**SPBP8B7.18c (Putative hydroxymethylpyrimidine/phosphomethylpyrimidine kinase 2), Schizosaccharomyces pombe [O94266]**

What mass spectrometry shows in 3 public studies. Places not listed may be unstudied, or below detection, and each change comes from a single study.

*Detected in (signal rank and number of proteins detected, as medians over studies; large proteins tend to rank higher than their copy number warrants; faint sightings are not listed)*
cultured cells; no. 500 of 2400 (3 studies, 150 to 2000)

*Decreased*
thiamine (3 h, slp1 repression) vs no thiamine (3 h) — fission yeast p41-nmt1:slp1 cells grown in EMM — 1.9x (n=4)
thiamine (4 h, slp1 repression) vs 0 h — fission yeast p41-nmt1:slp1 cells grown in EMM — 2.4x (n=4)
thiamine (5 h, slp1 repression) vs 0 h — fission yeast p41-nmt1:slp1 cells grown in EMM — 2.6x (n=4)
thiamine (6 h, slp1 repression) vs 0 h — fission yeast p41-nmt1:slp1 cells grown in EMM — 2.8x (n=4)